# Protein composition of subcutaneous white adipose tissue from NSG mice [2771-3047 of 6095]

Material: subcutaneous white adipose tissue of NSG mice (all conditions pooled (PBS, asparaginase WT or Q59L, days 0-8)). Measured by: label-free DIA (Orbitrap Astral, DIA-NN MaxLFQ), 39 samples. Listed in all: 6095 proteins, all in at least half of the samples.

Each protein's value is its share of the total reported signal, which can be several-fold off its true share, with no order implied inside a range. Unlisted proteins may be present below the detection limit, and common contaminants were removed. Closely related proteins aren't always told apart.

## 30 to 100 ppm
AP2-associated protein kinase 1 (Aak1) [Q3UHJ0]; ATP-binding cassette sub-family F member 2 (Abcf2) [Q99LE6]; Broad substrate specificity ATP-binding cassette transporter ABCG2 (Abcg2) [Q7TMS5]; Acyl-Coenzyme A binding domain containing 4 (Acbd4) [A2AHR2]; Alpha-actinin-3 (Actn3) [O88990]; Actin-related protein 10 (Actr10) [Q9QZB7]; Mitochondrial inner membrane m-AAA protease component AFG3L1 (Afg3l1) [Q920A7]; Alkyldihydroxyacetonephosphate synthase, peroxisomal (Agps) [Q8C0I1]; Aminoacyl tRNA synthase complex-interacting multifunctional protein 2 (Aimp2) [Q8R010].
Proline-rich AKT1 substrate 1 (Akt1s1) [Q9D1F4]; AMP deaminase 2 (Ampd2) [Q9DBT5]; Ankyrin repeat domain-containing protein 17 (Ankrd17) [Q99NH0]; Anoctamin-3 (Ano3) [A2AHL1]; Anoctamin-6 (Ano6) [Q6P9J9]; AP-3 complex subunit delta-1 (Ap3d1) [O54774]; ADP-ribosylation factor GTPase-activating protein 1 (Arfgap1) [Q9EPJ9]; Brefeldin A-inhibited guanine nucleotide-exchange protein 2 (Arfgef2) [A2A5R2]; Rho GTPase-activating protein 35 (Arhgap35) [Q91YM2].
Armadillo repeat-containing protein 1 (Armc1) [Q9D7A8]; Arsenite methyltransferase (As3mt) [Q91WU5]; Arf-GAP with SH3 domain, ANK repeat and PH domain-containing protein 1 (Asap1) [Q9QWY8]; Isoaspartyl peptidase/L-asparaginase (Asrgl1) [Q8C0M9]; Sarcoplasmic/endoplasmic reticulum calcium ATPase 1 (Atp2a1) [Q8R429]; Ataxin-2-like protein (Atxn2l) [Q7TQH0]; Advillin (Avil) [O88398]; BPTF-associated chromatin complex component 1 (Bacc1) [Q9DCT6]; Breast carcinoma-amplified sequence 1 homolog (Bcas1) [Q80YN3].
Branched-chain alpha-ketoacid dehydrogenase kinase (Bckdk) [O55028]; B-cell lymphoma/leukemia 10 (Bcl10) [Q9Z0H7]; Bcl-2-like protein 1 (Bcl2l1) [Q64373]; Protein bicaudal D homolog 2 (Bicd2) [Q921C5]; BH3-interacting domain death agonist (Bid) [P70444]; Carbonic anhydrase 13 (Ca13) [Q9D6N1]; Calcium/calmodulin-dependent protein kinase type II subunit gamma (Camk2g) [Q923T9]; Coiled-coil domain-containing protein 50 (Ccdc50) [Q810U5]; Coiled-coil domain-containing protein 90B, mitochondrial (Ccdc90b) [Q8C3X2].
CD9 antigen (Cd9) [P40240]; Cyclin-dependent kinase 11B (Cdk11b) [P24788]; Cyclin-dependent kinase 4 (Cdk4) [P30285]; CDK5 regulatory subunit-associated protein 3 (Cdk5rap3) [Q99LM2]; Anamorsin (Ciapin1) [Q8WTY4]; Claudin-5 (Cldn5) [O54942]; Chloride intracellular channel protein 5 (Clic5) [Q8BXK9]; COMM domain-containing protein 1 (Commd1) [Q8K4M5]; COMM domain-containing protein 7 (Commd7) [Q8BG94].
Ubiquinone biosynthesis protein COQ4 homolog, mitochondrial (Coq4) [Q8BGB8]; 2-methoxy-6-polyprenyl-1,4-benzoquinol methylase, mitochondrial (Coq5) [Q9CXI0]; NADPH-dependent 3-demethoxyubiquinone 3-hydroxylase, mitochondrial (Coq7) [P97478]; Atypical kinase COQ8B, mitochondrial (Coq8b) [Q566J8]; Cytochrome c oxidase subunit 7A1, mitochondrial (Cox7a1) [P56392]; Cleavage and polyadenylation specificity factor subunit 1 (Cpsf1) [Q9EPU4]; Cysteine and glycine-rich protein 2 (Csrp2) [P97314]; Procathepsin L (Ctsl) [P06797]; Cytochrome b5 reductase 4 (Cyb5r4) [Q3TDX8].
Probable ATP-dependent RNA helicase DDX49 (Ddx49) [Q4FZF3]; DENN domain-containing protein 1A (Dennd1a) [Q8K382]; Deoxyribose-phosphate aldolase (Dera) [Q91YP3]; Dihydrofolate reductase (Dhfr) [P00375]; Protein diaphanous homolog 2 (Diaph2) [O70566]; Dystrophin (Dmd) [P11531]; DnaJ homolog subfamily C member 9 (Dnajc9) [Q91WN1]; Dipeptidyl peptidase 8 (Dpp8) [Q80YA7]; Protein dpy-30 homolog (Dpy30) [Q99LT0].
Eukaryotic translation initiation factor 1A, X-chromosomal (Eif1ax) [Q8BMJ3]; Translation initiation factor eIF2B subunit epsilon (Eif2b5) [Q8CHW4]; Exocyst complex component 3 (Exoc3) [Q6KAR6]; Exocyst complex component 4 (Exoc4) [O35382]; Exosome complex component RRP45 (Exosc9) [Q9JHI7]; Coagulation factor XIII B chain (F13b) [Q07968]; Protein FAM114A2 (Fam114a2) [Q8VE88]; Protein FAM234A (Fam234a) [Q8C0Z1]; Prolyl endopeptidase FAP (Fap) [P97321].
Formin-binding protein 1-like (Fnbp1l) [Q8K012]; Protein furry homolog (Fry) [E9Q8I9]; FUN14 domain-containing protein 2 (Fundc2) [Q9D6K8]; RNA-binding protein FXR2 (Fxr2) [Q9WVR4]; FYVE and coiled-coil domain-containing protein 1 (Fyco1) [Q8VDC1]; GTPase-activating protein and VPS9 domain-containing protein 1 (Gapvd1) [Q6PAR5]; Glycine amidinotransferase, mitochondrial (Gatm) [Q9D964]; Glucose-fructose oxidoreductase domain-containing protein 2 (Gfod2) [Q9CYH5]; ARF GTPase-activating protein GIT1 (Git1) [Q68FF6].
Guanine nucleotide-binding protein subunit beta-5 (Gnb5) [P62881]; Bifunctional UDP-N-acetylglucosamine 2-epimerase/N-acetylmannosamine kinase (Gne) [Q91WG8]; Guanine nucleotide-binding protein G(I)/G(S)/G(O) subunit gamma-10 (Gng10) [Q9CXP8]; Golgin subfamily A member 4 (Golga4) [Q91VW5]; Golgi-associated PDZ and coiled-coil motif-containing protein (Gopc) [Q8BH60]; Golgi SNAP receptor complex member 1 (Gosr1) [O88630]; Glycosylphosphatidylinositol-anchored high density lipoprotein-binding protein 1 (Gpihbp1) [Q9D1N2]; General transcription factor IIF subunit 1 (Gtf2f1) [Q3THK3]; General transcription factor II-I (Gtf2i) [Q9ESZ8].
5'-deoxynucleotidase HDDC2 (Hddc2) [Q3SXD3]; Biotin--protein ligase (Hlcs) [Q920N2]; Iron-sulfur cluster co-chaperone protein HscB (Hscb) [Q8K3A0]; Interferon-induced helicase C domain-containing protein 1 (Ifih1) [Q8R5F7]; Immunoglobulin superfamily member 8 (Igsf8) [Q8R366]; Protein Red (Ik) [Q9Z1M8]; 2-hydroxyacyl-CoA lyase 2 (Ilvbl) [Q8BU33]; Ras GTPase-activating-like protein IQGAP2 (Iqgap2) [Q3UQ44]; Inositol 1,4,5-trisphosphate-gated calcium channel ITPR1 (Itpr1) [P11881].
Intersectin-2 (Itsn2) [Q9Z0R6]; Junction plakoglobin (Jup) [Q02257]; Potassium channel tetramerisation domain containing 12b (Kctd12b) [Q8C7J6]; Kell blood group glycoprotein homolog (Kel) [Q9EQF2]; Chromosome-associated kinesin KIF4 (Kif4) [P33174]; Kelch domain-containing protein 7A (Klhdc7a) [A2APT9]; Inactive histone-lysine N-methyltransferase 2E (Kmt2e) [Q3UG20]; L-2-hydroxyglutarate dehydrogenase, mitochondrial (L2hgdh) [Q91YP0]; Phosphatidylcholine-sterol acyltransferase (Lcat) [P16301].
Lysocardiolipin acyltransferase 1 (Lclat1) [Q3UN02]; Galectin-related protein (Lgalsl) [Q8VED9]; Leukemia inhibitory factor receptor (Lifr) [P42703]; LIM and cysteine-rich domains protein 1 (Lmcd1) [Q8VEE1]; LIM domain only 7 (Lmo7) [E9PYF4]; Lon protease homolog 2, peroxisomal (Lonp2) [Q9DBN5]; Leucine-rich repeat-containing protein 40 (Lrrc40) [Q9CRC8]; Leucine-rich repeat-containing protein 57 (Lrrc57) [Q9D1G5]; U6 snRNA-associated Sm-like protein LSm4 (Lsm4) [Q9QXA5].
Lymphatic vessel endothelial hyaluronic acid receptor 1 (Lyve1) [Q8BHC0]; Leucine zipper transcription factor-like protein 1 (Lztfl1) [Q9JHQ5]; Methionine adenosyltransferase 2 subunit beta (Mat2b) [Q99LB6]; Methyl-CpG-binding domain protein 2 (Mbd2) [Q9Z2E1]; Methyltransferase-like 26 (Mettl26) [Q9DCS2]; Mitoguardin 2 (Miga2) [Q8BK03]; E3 ubiquitin-protein ligase makorin-2 (Mkrn2) [Q9ERV1]; 2-acylglycerol O-acyltransferase 1 (Mogat1) [Q91ZV4]; Large ribosomal subunit protein uL13m (Mrpl13) [Q9D1P0].
Large ribosomal subunit protein uL24m (Mrpl24) [Q9CQ06]; Large ribosomal subunit protein mL43 (Mrpl43) [Q99N89]; Large ribosomal subunit protein mL44 (Mrpl44) [Q9CY73]; Large ribosomal subunit protein bL9m (Mrpl9) [Q99N94]; Small ribosomal subunit protein uS15m (Mrps15) [Q9DC71]; Small ribosomal subunit protein mS26 (Mrps26) [Q80ZS3]; Large ribosomal subunit protein mL65 (Mrps30) [Q9D0G0]; Small ribosomal subunit protein uS5m (Mrps5) [Q99N87]; Methionine-R-sulfoxide reductase B3, mitochondrial (Msrb3) [Q8BU85].
Myotubularin-related protein 9 (Mtmr9) [Q9Z2D0]; Serine/threonine-protein kinase mTOR (Mtor) [Q9JLN9]; Microtubule-associated tumor suppressor 1 homolog (Mtus1) [Q5HZI1]; Myb-binding protein 1A (Mybbp1a) [Q7TPV4]; Myosin-binding protein C, fast-type (Mybpc2) [Q5XKE0]; Unconventional myosin-Ie (Myo1e) [E9Q634]; Myomesin 2 (Myom2) [Q14BI5]; N-alpha-acetyltransferase 10 (Naa10) [Q9QY36]; N-alpha-acetyltransferase 50 (Naa50) [Q6PGB6].
NAD kinase (Nadk) [P58058]; NEDD8-activating enzyme E1 regulatory subunit (Nae1) [Q8VBW6]; Neurobeachin (Nbea) [Q9EPN1]; Neural cell adhesion molecule 1 (Ncam1) [P13595]; Neutrophil cytosol factor 4 (Ncf4) [P97369]; Complex I intermediate-associated protein 30, mitochondrial (Ndufaf1) [Q9CWX2]; NADH dehydrogenase [ubiquinone] 1 alpha subcomplex assembly factor 3 (Ndufaf3) [Q9JKL4]; NADH dehydrogenase [ubiquinone] 1 alpha subcomplex assembly factor 4 (Ndufaf4) [Q9D1H6]; Nectin-2 (Nectin2) [P32507].
E3 ubiquitin-protein ligase NEDD4-like (Nedd4l) [Q8CFI0]; Serine/threonine-protein kinase Nek9 (Nek9) [Q8K1R7]; Nucleolar and coiled-body phosphoprotein 1 (Nolc1) [E9Q5C9]; RNA-binding protein Nova-1 (Nova1) [Q9JKN6]; Nuclear protein localization protein 4 homolog (Nploc4) [P60670]; Cytosolic purine 5'-nucleotidase (Nt5c2) [Q3V1L4]; U8 snoRNA-decapping enzyme (Nudt16) [Q6P3D0]; Nuclear pore complex protein Nup155 (Nup155) [Q99P88]; Nucleoporin 205 (Nup205) [B9EJ54].
Nucleoporin Nup43 (Nup43) [P59235]; Nuclear pore complex protein Nup50 (Nup50) [Q9JIH2]; Nuclear pore complex protein Nup54 (Nup54) [Q8BTS4]; Nucleoredoxin (Nxn) [P97346]; UDP-N-acetylglucosamine--peptide N-acetylglucosaminyltransferase 110 kDa subunit (Ogt) [Q8CGY8]; Olfactomedin-like protein 3 (Olfml3) [Q8BK62]; Optineurin (Optn) [Q8K3K8]; tRNA N6-adenosine threonylcarbamoyltransferase (Osgep) [Q8BWU5]; Protein mono-ADP-ribosyltransferase PARP3 (Parp3) [Q3ULW8].
Protein mono-ADP-ribosyltransferase PARP9 (Parp9) [Q8CAS9]; Peroxisomal targeting signal 1 receptor (Pex5) [O09012]; Prefoldin subunit 5 (Pfdn5) [Q9WU28]; 5'-3' exonuclease PLD3 (Pld3) [O35405]; Pleckstrin (Plek) [Q9JHK5]; Pleckstrin homology domain-containing family F member 1 (Plekhf1) [Q3TB82]; Phospholipid scramblase 3 (Plscr3) [Q9JIZ9]; Plexin-B2 (Plxnb2) [B2RXS4]; DNA-directed RNA polymerase II subunit RPB2 (Polr2b) [Q8CFI7].
DNA-directed RNA polymerases I, II, and III subunit RPABC1 (Polr2e) [Q80UW8]; Protein phosphatase 1G (Ppm1g) [Q61074]; Protein phosphatase inhibitor 2 (Ppp1r2) [Q9DCL8]; Neurabin-2 (Ppp1r9b) [Q6R891]; Serine/threonine-protein phosphatase 6 catalytic subunit (Ppp6c) [Q9CQR6]; Serine/threonine-protein phosphatase 6 regulatory subunit 3 (Ppp6r3) [Q922D4]; Lysosomal thioesterase PPT2 (Ppt2) [O35448]; Polyglutamine-binding protein 1 (Pqbp1) [Q91VJ5]; Protein kinase C delta type (Prkcd) [P28867].
Proline dehydrogenase 1, mitochondrial (Prodh) [Q9WU79]; Pre-mRNA-processing factor 40 homolog A (Prpf40a) [Q9R1C7]; Exopolyphosphatase PRUNE1 (Prune1) [Q8BIW1]; Proteasome assembly chaperone 3 (Psmg3) [Q9CZH3]; N-acetyltaurine hydrolase (Pter) [Q60866]; Prostaglandin reductase 1 (Ptgr1) [Q91YR9]; Receptor-type tyrosine-protein phosphatase C (Ptprc) [P06800]; Receptor-type tyrosine-protein phosphatase mu (Ptprm) [P28828]; 6-pyruvoyl tetrahydrobiopterin synthase (Pts) [Q9R1Z7].
Peroxisomal membrane protein 2 (Pxmp2) [P42925]; Paxillin (Pxn) [Q8VI36]; Ras-related protein Rab-10 (Rab10) [P61027]; Ras-related protein Rab-23 (Rab23) [P35288]; Geranylgeranyl transferase type-2 subunit alpha (Rabggta) [Q9JHK4]; Ankycorbin (Rai14) [Q9EP71]; Ran-binding protein 3 (Ranbp3) [Q9CT10]; Probable arginine--tRNA ligase, mitochondrial (Rars2) [Q3U186]; Reticulocalbin-2 (Rcn2) [Q8BP92].
E3 ubiquitin-protein ligase RNF114 (Rnf114) [Q9ET26]; mRNA cap guanine-N(7) methyltransferase (Rnmt) [Q9D0L8]; Large ribosomal subunit protein eL31 (Rpl31) [P62900]; Ribonuclease P protein subunit p30 (Rpp30) [O88796]; Small ribosomal subunit protein uS17 (Rps11) [P62281]; RNA polymerase-associated protein RTF1 homolog (Rtf1) [A2AQ19]; Reticulon-2 (Rtn2) [O70622]; RUS family member 1 (Rusf1) [Q91W34]; Protein S100-B (S100b) [P50114].
SEC14-like protein 1 (Sec14l1) [A8Y5H7]; Protein transport protein Sec16A (Sec16a) [E9QAT4]; Nucleoporin SEH1 (Seh1l) [Q8R2U0]; Selenoprotein F (Selenof) [Q9ERR7]; Selenoprotein P (Selenop) [P70274]; Selenide, water dikinase 2 (Sephs2) [P97364]; Serine hydroxymethyltransferase, cytosolic (Shmt1) [P50431]; Sigma non-opioid intracellular receptor 1 (Sigmar1) [O55242]; Schlafen family member 5 (Slfn5) [Q8CBA2].
SWI/SNF-related matrix-associated actin-dependent regulator of chromatin subfamily A member 2 (Smarca2) [Q6DIC0]; Structural maintenance of chromosomes protein 3 (Smc3) [Q9CW03]; Guanine nucleotide exchange protein SMCR8 (Smcr8) [Q3UMB5]; U2 small nuclear ribonucleoprotein B'' (Snrpb2) [Q9CQI7]; Alpha-1-syntrophin (Snta1) [Q61234]; Proto-oncogene tyrosine-protein kinase Src (Src) [P05480]; Signal recognition particle subunit SRP54 (Srp54) [P14576]; Signal recognition particle receptor subunit beta (Srprb) [P47758]; Sushi-repeat-containing protein SRPX (Srpx) [Q9R0M3].
Serine/arginine-rich splicing factor 2 (Srsf2) [Q62093]; Serine/arginine-rich splicing factor 5 (Srsf5) [O35326]; Serine/arginine-rich splicing factor 9 (Srsf9) [Q9D0B0]; StAR-related lipid transfer protein 5 (Stard5) [Q9EPQ7]; Signal transducer and activator of transcription 5B (Stat5b) [P42232]; Serine/threonine-protein kinase 25 (Stk25) [Q9Z2W1]; Striatin (Strn) [O55106]; Syntaxin-17 (Stx17) [Q9D0I4]; Syntaxin-binding protein 1 (Stxbp1) [O08599].
ATP-dependent RNA helicase SUPV3L1, mitochondrial (Supv3l1) [Q80YD1]; Synaptojanin-1 (Synj1) [Q8CHC4]; Antigen peptide transporter 2 (Tap2) [P36371]; Tubulin-specific chaperone D (Tbcd) [Q8BYA0]; Thrombomodulin (Thbd) [P15306]; TIP41-like protein (Tiprl) [Q8BH58]; Transmembrane protein 245 (Tmem245) [B1AZA5]; Tropomodulin-1 (Tmod1) [P49813]; Tumor necrosis factor alpha-induced protein 2 (Tnfaip2) [Q61333].
Transportin-2 (Tnpo2) [Q99LG2]; Trafficking protein particle complex subunit 11 (Trappc11) [B2RXC1]; E3 ubiquitin/ISG15 ligase TRIM25 (Trim25) [Q61510]; Teashirt homolog 1 (Tshz1) [Q5DTH5]; Thioredoxin domain-containing protein 15 (Txndc15) [Q6P6J9]; Thioredoxin-interacting protein (Txnip) [Q8BG60]; Splicing factor U2AF 35 kDa subunit (U2af1) [Q9D883]; U2 snRNP-associated SURP motif-containing protein (U2surp) [Q6NV83]; Ubiquitin-like modifier-activating enzyme 6 (Uba6) [Q8C7R4].
Ubiquitin-like modifier-activating enzyme 7 (Uba7) [Q9DBK7]; Ubiquitin-associated domain-containing protein 1 (Ubac1) [Q8VDI7]; Ubiquitin-conjugating enzyme E2 J1 (Ube2j1) [Q9JJZ4]; E3 ubiquitin-protein ligase UBR4 (Ubr4) [A2AN08]; Nucleolar transcription factor 1 (Ubtf) [P25976]; Ubiquitin carboxyl-terminal hydrolase 10 (Usp10) [P52479]; Vesicle-associated membrane protein 3 (Vamp3) [P63024]; Synaptic vesicle membrane protein VAT-1 homolog-like (Vat1l) [Q80TB8]; Vacuolar protein sorting-associated protein VTA1 homolog (Vta1) [Q9CR26].
WD repeat-containing protein 13 (Wdr13) [Q91V09]; WD repeat domain 36 (Wdr36) [Q3TAQ9]; WD repeat-containing protein 48 (Wdr48) [Q8BH57]; WD repeat-containing protein 91 (Wdr91) [Q7TMQ7]; WAS/WASL-interacting protein family member 1 (Wipf1) [Q8K1I7]; Exportin-7 (Xpo7) [Q9EPK7]; Zinc finger CCCH-type antiviral protein 1 (Zc3hav1) [Q3UPF5].